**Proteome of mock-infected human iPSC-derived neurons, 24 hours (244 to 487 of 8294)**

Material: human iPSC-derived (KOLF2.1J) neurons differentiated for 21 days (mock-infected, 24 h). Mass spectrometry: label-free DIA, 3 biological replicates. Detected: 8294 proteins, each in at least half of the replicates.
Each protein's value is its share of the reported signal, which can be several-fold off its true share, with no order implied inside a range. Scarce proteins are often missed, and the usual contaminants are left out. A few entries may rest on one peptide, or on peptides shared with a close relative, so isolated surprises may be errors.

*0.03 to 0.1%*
ACAT1 (Acetyl-CoA acetyltransferase, mitochondrial); ACO2 (Aconitate hydratase, mitochondrial); ACTR1A (Alpha-centractin); ACTR2 (Actin-related protein 2); ACTR3 (Actin-related protein 3); ADD1 (Alpha-adducin); ADH5 (Alcohol dehydrogenase class-3); AHCY (Adenosylhomocysteinase); ALCAM (CD166 antigen); ALDH1A2/ALDH2 (Retinal dehydrogenase 2); ALDH7A1 (Alpha-aminoadipic semialdehyde dehydrogenase); ALMS1 (Centrosome-associated protein ALMS1); ANK2 (Ankyrin-2); ANXA2P2/ANXA2 (Putative annexin A2-like protein); AP1B1/AP2B1 (AP-1 complex subunit beta-1); AP2A2/AP2A1 (AP-2 complex subunit alpha-2); AP2M1 (AP-2 complex subunit mu); AP2S1 (AP-2 complex subunit sigma); APEX1 (DNA repair nuclease/redox regulator APEX1); ARL3 (ADP-ribosylation factor-like protein 3); ARL6IP5 (PRA1 family protein 3); ARL8A (ADP-ribosylation factor-like protein 8A); ARPC1A (Actin-related protein 2/3 complex subunit 1A); ARPC2 (Actin-related protein 2/3 complex subunit 2); ARPC3 (Actin-related protein 2/3 complex subunit 3); ARPC4 (Actin-related protein 2/3 complex subunit 4); ATP5PB (ATP synthase peripheral stalk subunit b, mitochondrial); ATP6V0A1 (V-type proton ATPase 116 kDa subunit a 1); ATP6V0D1 (V-type proton ATPase subunit d 1).
ATP6V1E1 (V-type proton ATPase subunit E 1); BLMH (Bleomycin hydrolase); C1QBP (Complement component 1 Q subcomponent-binding protein, mitochondrial); CALR (Calreticulin); CANX (Calnexin); CAPZA1 (F-actin-capping protein subunit alpha-1); CAPZB (F-actin-capping protein subunit beta); CCT6A (T-complex protein 1 subunit zeta); CCT7 (T-complex protein 1 subunit eta); CDC42 (Cell division control protein 42 homolog); CIRBP (Cold-inducible RNA-binding protein); CMPK1 (UMP-CMP kinase); CNDP2 (Cytosolic non-specific dipeptidase); COPA (Coatomer subunit alpha); COX7A2 (Cytochrome c oxidase subunit 7A2, mitochondrial); CTBP1/CTBP2 (C-terminal-binding protein 1); CTSB (Cathepsin B); CXADR (Coxsackievirus and adenovirus receptor); CYB5R3 (NADH-cytochrome b5 reductase 3); CYCS (Cytochrome c); CYRIB (CYFIP-related Rac1 interactor B); DBN1 (Drebrin); DDAH1 (N(G),N(G)-dimethylarginine dimethylaminohydrolase 1); DDOST (Dolichyl-diphosphooligosaccharide--protein glycosyltransferase 48 kDa subunit); DDX17 (Probable ATP-dependent RNA helicase DDX17); DHCR24 (Delta(24)-sterol reductase); DHX9 (ATP-dependent RNA helicase A); DLST (Dihydrolipoyllysine-residue succinyltransferase component of 2-oxoglutarate dehydrogenase complex, mitochondrial); EIF4A2 (Eukaryotic initiation factor 4A-II).
EIF5A2/EIF5A/EIF5AL1 (Eukaryotic translation initiation factor 5A-2); ELAVL4 (ELAV-like protein 4); EPB41L1/EPB41L3/EPB41 (Band 4.1-like protein 1); ESD (S-formylglutathione hydrolase); FAU (Ubiquitin-like FUBI-ribosomal protein eS30 fusion protein); FDPS (Farnesyl pyrophosphate synthase); FH (Fumarate hydratase, mitochondrial); FKBP3 (Peptidyl-prolyl cis-trans isomerase FKBP3); FUS (RNA-binding protein FUS); GANAB (Neutral alpha-glucosidase AB); GARS1 (Glycine--tRNA ligase); GDAP1L1 (Ganglioside-induced differentiation-associated protein 1-like 1); GLO1 (Lactoylglutathione lyase); GLOD4 (Glyoxalase domain-containing protein 4); GLUD1/GLUD2 (Glutamate dehydrogenase 1, mitochondrial); GNAI2 (Guanine nucleotide-binding protein G(i) subunit alpha-2); GNAQ (Guanine nucleotide-binding protein G(q) subunit alpha); GOT1 (Aspartate aminotransferase, cytoplasmic); GPC2 (Glypican-2); HACD3 (Very-long-chain (3R)-3-hydroxyacyl-CoA dehydratase 3); HMGA1 (High mobility group protein HMG-I/HMG-Y); HMGB1/HMGB1P1 (High mobility group protein B1); HNRNPDL (Heterogeneous nuclear ribonucleoprotein D-like); HNRNPH3 (Heterogeneous nuclear ribonucleoprotein H3); HNRNPL (Heterogeneous nuclear ribonucleoprotein L); HNRNPUL2 (Heterogeneous nuclear ribonucleoprotein U-like protein 2); HP1BP3 (Heterochromatin protein 1-binding protein 3); HSD17B10 (3-hydroxyacyl-CoA dehydrogenase type-2); HSDL1 (Inactive hydroxysteroid dehydrogenase-like protein 1).
HSP90AB4P (Putative heat shock protein HSP 90-beta 4); HSPA12A (Heat shock 70 kDa protein 12A); HSPE1 (10 kDa heat shock protein, mitochondrial); HYOU1 (Hypoxia up-regulated protein 1); ILF2 (Interleukin enhancer-binding factor 2); IMPA1 (Inositol monophosphatase 1); KHDRBS1 (KH domain-containing, RNA-binding, signal transduction-associated protein 1); KLC1/KLC2 (Kinesin light chain 1); KPNB1 (Importin subunit beta-1); LASP1 (LIM and SH3 domain protein 1); LIN28A (Protein lin-28 homolog A); LMNB1 (Lamin-B1); MAP4 (Microtubule-associated protein 4); MAP6 (Microtubule-associated protein 6); MAPRE1 (Microtubule-associated protein RP/EB family member 1); MAPRE2 (Microtubule-associated protein RP/EB family member 2); MAPRE3 (Microtubule-associated protein RP/EB family member 3); MARCKS (Myristoylated alanine-rich C-kinase substrate); MSN (Moesin); MT-ATP6 (ATP synthase F(0) complex subunit a); MTCH2 (Mitochondrial carrier homolog 2); MYEF2 (Myelin expression factor 2); MYH10/MYH14 (Myosin-10); MYO5A (Unconventional myosin-Va); NANS (N-acetylneuraminate-9-phosphate synthase); NCL (Nucleolin); NME1 (Nucleoside diphosphate kinase A); NPEPPS/NPEPPSL1 (Puromycin-sensitive aminopeptidase); NSDHL (Sterol-4-alpha-carboxylate 3-dehydrogenase, decarboxylating).
OLA1 (Obg-like ATPase 1); OTUB1 (Ubiquitin thioesterase OTUB1); OXCT1 (Succinyl-CoA:3-ketoacid coenzyme A transferase 1, mitochondrial); PABPC1/PABPC1L (Polyadenylate-binding protein 1); PAFAH1B1 (Platelet-activating factor acetylhydrolase IB subunit beta); PAFAH1B2 (Platelet-activating factor acetylhydrolase IB subunit alpha2); PDHA1/PDHA2 (Pyruvate dehydrogenase E1 component subunit alpha, somatic form, mitochondrial); PDIA6 (Protein disulfide-isomerase A6); PGM2L1 (Glucose 1,6-bisphosphate synthase); PHB1 (Prohibitin 1); POTEI/POTEJ/POTEF/… (POTE ankyrin domain family member I); PPA1 (Inorganic pyrophosphatase); PPP1CA/PPP1CB/PPP1CC (Serine/threonine-protein phosphatase PP1-alpha catalytic subunit); PRDX6 (Peroxiredoxin-6); PRKACB/PRKACA (cAMP-dependent protein kinase catalytic subunit beta); PRKAR2B (cAMP-dependent protein kinase type II-beta regulatory subunit); PRMT1 (Protein arginine N-methyltransferase 1); PSMA1 (Proteasome subunit alpha type-1); PSMA4 (Proteasome subunit alpha type-4); PSMA6 (Proteasome subunit alpha type-6); PSMA7 (Proteasome subunit alpha type-7); PSMB2 (Proteasome subunit beta type-2); PSMB6 (Proteasome subunit beta type-6); PSMC1 (26S proteasome regulatory subunit 4); PSMC3 (26S proteasome regulatory subunit 6A); PSMD2 (26S proteasome non-ATPase regulatory subunit 2); PTPA (Serine/threonine-protein phosphatase 2A activator); RAB3A (Ras-related protein Rab-3A); RAB3D/RAB3B/RAB3C (Ras-related protein Rab-3D).
RAB5B (Ras-related protein Rab-5B); RALB/RALA (Ras-related protein Ral-B); RALY (RNA-binding protein Raly); RAP1B/RAP1A (Ras-related protein Rap-1b); RHOA/RHOC/RHOB (Transforming protein RhoA); RPL10A (Large ribosomal subunit protein uL1); RPL11 (Large ribosomal subunit protein uL5); RPL12 (Large ribosomal subunit protein uL11); RPL13 (Large ribosomal subunit protein eL13); RPL13AP3/RPL13A (Putative ribosomal protein uL13-like); RPL15 (Large ribosomal subunit protein eL15); RPL18 (Large ribosomal subunit protein eL18); RPL18A (Large ribosomal subunit protein eL20); RPL21 (Large ribosomal subunit protein eL21); RPL22 (Large ribosomal subunit protein eL22); RPL23 (Large ribosomal subunit protein uL14); RPL23A (Large ribosomal subunit protein uL23); RPL24 (Large ribosomal subunit protein eL24); RPL26/RPL26L1 (Large ribosomal subunit protein uL24); RPL27 (Large ribosomal subunit protein eL27); RPL28 (Large ribosomal subunit protein eL28); RPL3 (Large ribosomal subunit protein uL3); RPL30 (Large ribosomal subunit protein eL30); RPL31 (Large ribosomal subunit protein eL31); RPL32 (Large ribosomal subunit protein eL32); RPL35A (Large ribosomal subunit protein eL33); RPL7 (Large ribosomal subunit protein uL30); RPL7A (Large ribosomal subunit protein eL8); RPL8 (Large ribosomal subunit protein uL2).
RPL9 (Large ribosomal subunit protein uL6); RPLP0 (Large ribosomal subunit protein uL10); RPN1 (Dolichyl-diphosphooligosaccharide--protein glycosyltransferase subunit 1); RPS11 (Small ribosomal subunit protein uS17); RPS13 (Small ribosomal subunit protein uS15); RPS15A (Small ribosomal subunit protein uS8); RPS16 (Small ribosomal subunit protein uS9); RPS2 (Small ribosomal subunit protein uS5); RPS23 (Small ribosomal subunit protein uS12); RPS25 (Small ribosomal subunit protein eS25); RPS28 (Small ribosomal subunit protein eS28); RPS3A (Small ribosomal subunit protein eS1); RPS4X/RPS4Y2 (Small ribosomal subunit protein eS4, X isoform); RPS5 (Small ribosomal subunit protein uS7); RPS6 (Small ribosomal subunit protein eS6); RPS8 (Small ribosomal subunit protein eS8); RPSA (Small ribosomal subunit protein uS2); RTN3 (Reticulon-3); SAR1B (Small COPII coat GTPase SAR1B); SCRN1 (Secernin-1); SEPTIN5 (Septin-5); SERPINB9 (Serpin B9); SLC25A11 (Mitochondrial 2-oxoglutarate/malate carrier protein); SNRPD3 (Small nuclear ribonucleoprotein Sm D3); SNRPE (Small nuclear ribonucleoprotein E); SPTBN1 (Spectrin beta chain, non-erythrocytic 1); SRP14 (Signal recognition particle 14 kDa protein); SRSF2 (Serine/arginine-rich splicing factor 2); SRSF7 (Serine/arginine-rich splicing factor 7).
ST13P5/ST13 (Putative protein FAM10A5); STMN1 (Stathmin); SUB1 (Activated RNA polymerase II transcriptional coactivator p15); SUCLA2 (Succinate--CoA ligase [ADP-forming] subunit beta, mitochondrial); SYNCRIP (Heterogeneous nuclear ribonucleoprotein Q); SYP (Synaptophysin); SYT2/SYT1/SYT5 (Synaptotagmin-2); TAGLN3 (Transgelin-3); TBCB (Tubulin-folding cofactor B); THY1 (Thy-1 membrane glycoprotein); TMEM35A (Novel acetylcholine receptor chaperone); TRAP1 (Heat shock protein 75 kDa, mitochondrial); TRIM2 (Tripartite motif-containing protein 2); TRIM28 (Transcription intermediary factor 1-beta); U2AF2 (Splicing factor U2AF 65 kDa subunit); UBE2N (Ubiquitin-conjugating enzyme E2 N); UBE2V2 (Ubiquitin-conjugating enzyme E2 variant 2); USP14 (Ubiquitin carboxyl-terminal hydrolase 14); VAPA (Vesicle-associated membrane protein-associated protein A); VPS35 (Vacuolar protein sorting-associated protein 35); XRCC5 (X-ray repair cross-complementing protein 5); XRCC6 (X-ray repair cross-complementing protein 6).

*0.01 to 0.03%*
ACTN4 (Alpha-actinin-4); AKR1C2/AKR1C1 (Aldo-keto reductase family 1 member C2); CARS1 (Cysteine--tRNA ligase, cytoplasmic); CORO1A (Coronin-1A); CRABP2 (Cellular retinoic acid-binding protein 2); CTTN (Src substrate cortactin); DYNC1LI1 (Cytoplasmic dynein 1 light intermediate chain 1); ETFA (Electron transfer flavoprotein subunit alpha, mitochondrial); HAGH (Hydroxyacylglutathione hydrolase, mitochondrial); IPO5 (Importin-5); ISYNA1 (Inositol-3-phosphate synthase 1); PRXL2A (Peroxiredoxin-like 2A); PSMB7 (Proteasome subunit beta type-7).
PSMC5 (26S proteasome regulatory subunit 8); RNH1 (Ribonuclease inhibitor); RPL10L/RPL10 (Ribosomal protein uL16-like); RPS26P11/RPS26 (Putative ribosomal protein eS26-like); SEPTIN6 (Septin-6); TXNL1 (Thioredoxin-like protein 1).